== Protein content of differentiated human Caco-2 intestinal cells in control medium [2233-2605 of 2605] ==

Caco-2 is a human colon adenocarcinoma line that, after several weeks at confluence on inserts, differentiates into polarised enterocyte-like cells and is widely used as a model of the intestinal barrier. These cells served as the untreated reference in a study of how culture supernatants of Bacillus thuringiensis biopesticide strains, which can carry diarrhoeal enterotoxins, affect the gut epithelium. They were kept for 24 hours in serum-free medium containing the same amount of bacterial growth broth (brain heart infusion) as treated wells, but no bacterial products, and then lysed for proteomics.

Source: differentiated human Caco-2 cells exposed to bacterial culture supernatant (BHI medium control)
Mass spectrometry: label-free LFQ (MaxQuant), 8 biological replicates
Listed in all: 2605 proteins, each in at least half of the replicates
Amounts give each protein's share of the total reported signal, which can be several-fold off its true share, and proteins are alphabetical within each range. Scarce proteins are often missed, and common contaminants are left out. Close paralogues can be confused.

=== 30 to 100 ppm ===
ABCB1
ABRAXAS2
ACAD10
ACAP2
ACTR10
ALPI
AMDHD2
APPL1
ATP6V1D
BABAM2
BCS1L
BROX
BUD31
CAPRIN1
CERT1
CIAO2A
CLPX
COPS3
COPS8
CST3
CUL3
CUL4B
CYP2W1
DCTN3
DERA
DIS3
DNAJC2
DYNLT1
EDC4
EIF2AK2
EIF2B2
EIPR1
ERAP2
ERBIN
EXOC1
FAM50A
FOXK1
GALNS
GCLM
GEMIN5
GFER
GGCX
GID8
GOSR1
GPR107
GRSF1
GTF2F1
GTPBP1
H6PD
IBA57
IGSF3
INF2
INPPL1
ITGAV
KCMF1
KLC1
KYAT1
LACTB
LAMA5
LRP1
MAP2K1
MCM3
MICAL2/MICAL3
MPV17
MRI1
MSH2
MT-CO1
NDUFS1
NECTIN2
NELFA
NELFB
NFU1
NSF
OVCA2
PALM
PEF1
PEX11B
PEX16
PPP1R13L
PPP4R2
PPP6R1
PRKG1
PRPF31
PRPF38B
PRTFDC1
PSMF1
PTPN6
PTPRF
RAB35
RABL6
RBM14
RBMX/RBMXL1/RBMXL2
RBX1
RDH14
RELA
RHOT2
RIC8A
RRM1
RSU1
RTKN
SHTN1
SIRT3
SLC1A5
SLC25A40
SLC5A3
SLK
SMC1A
SPCS3
SPRYD7
SRSF5
SRXN1
SSH3
ST6GAL1
STX12
SULT1A1
TACO1
TBC1D15
TBCE
TIMM8B
TMEM11
TMEM70
TMEM87A
TMTC3
TNPO2
TOLLIP
TP53RK
TRMT10C
TSG101
TSR1
TUBB3
UBAC2
UBQLN2/UBQLN1
UCHL5
UNC45A
WASF2
WASHC2A/WASHC2C
XPO7
XRN2
YKT6
ZC3HAV1

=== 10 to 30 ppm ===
AAR2
AARS2
ABCC3
ABCF3
ABHD16A
ACOT11
ACOT7
AGFG2
AGO3/AGO1/AGO2/…
AGRN
ALDH4A1
ALG1
ALG5
ARHGAP17
ARHGAP35
ARHGEF1
ARHGEF16
ARHGEF18
ARMC8
ARMCX3
ATP6V0A1
B4GAT1
BAG2
BARGIN/SH3BP1
C2CD5
C2orf72
CAPG
CASP4
CEPT1
CFL2
CHMP2B
CLCN7
CLTB
CNKSR2
COG1
COG3
COG4
COG7
COPG2
COPS7A
CYP20A1
D2HGDH
DAGLB
DCTN4
DDR1
DDX18
DDX21
DDX24
DDX42
DECR2
DERL1
DHPS
DHRS3
DHRS4
DHRSX
DHX38
DNAJB2
DRAP1
DSG2
ECPAS
EEFSEC
ELMO3
EPS15L1
ERBB3
EXOC2
EXOC6B
FDFT1
FTO
FUCA1
FUT8
GABARAPL2
GAN
GAPVD1
GBP2/GBP1
GCKR
GIT2
GLYCTK
GOLGA2
GOLGA3
GSK3B
GUCY2C
H2AC6/H2AC25/H2AC4
H2AX/H2AC1/H2AC21
HAX1
HDDC2
HERC4
HOOK1
HPDL
HSPG2
HTT
ICAM1
ITCH/WWP1
KDM1A
KHK
KIAA0319L
KIAA2013
KRT20
LAD1
LGALS4
LIG3
LNPEP
LRCH4
LTN1
MAGOH/MAGOHB
MARCHF5
MARS2
MCFD2
MCM4
MDP1
MEST
MFSD10
MGAM2
MGLL
MPZL2
MRPL17
MRPL22
MRPL37
MRPL38
MRPS15
MRPS22
MRPS31
MRPS5
MTFP1
MTHFD2
MTOR
MVP
MYO1E
NAAA
NDUFAF4
NDUFB10
NFKB2
NUBPL
NUDT12
NUP133
NUP93
OCRL
OPTN
OSBPL2
OSBPL3
OSBPL9
OXA1L
PAFAH2
PATL1
PDS5B
PEA15
PEX3
PI4KA
PIK3CB
PIK3R4
PISD
PKN2
PLA2G12B
PLD3
POLRMT
PPP1R2B/PPP1R2
PPP2R5E
PROM1
PSME3
QSOX2
RAB11FIP1
RAB3GAP2
RANBP2
RAP1GDS1
RFC5
RFT1
RHOF
RMDN3
RNASET2
RRAS
RRP12
SCAMP3
SCD
SCPEP1
SDCBP
SEC24B
SLC15A1
SLC26A6
SLC46A1
SLC50A1
SMCHD1
SNX24
SNX30
SORL1
SPNS1
SPTLC1
SQOR
STAG2
STK39
SUMF2
SUPT5H
TBL1XR1
TIA1
TLE3
TM7SF2
TMEM141
TOM1L2
TOMM40L
TP53I3
TPR
TRIM56
TTC39B
UBE3A
UBLCP1
UGT2A3
UQCC3
USP11
USP24
USP39
VIPAS39
VPS28
VPS33B
WAPL
WASHC3
WBP2
WDR11
WDR55
ZRANB2
ZW10

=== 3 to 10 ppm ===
ARFGEF1
C17orf75
DAG1
DHX30
FLOT1
ITGB5
MT-ND4
NAGLU
QPCTL
SLC16A3
SLC7A5
SMARCC2/SMARCC1
TMEM135
USP47

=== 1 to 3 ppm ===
PRKD2/PRKD1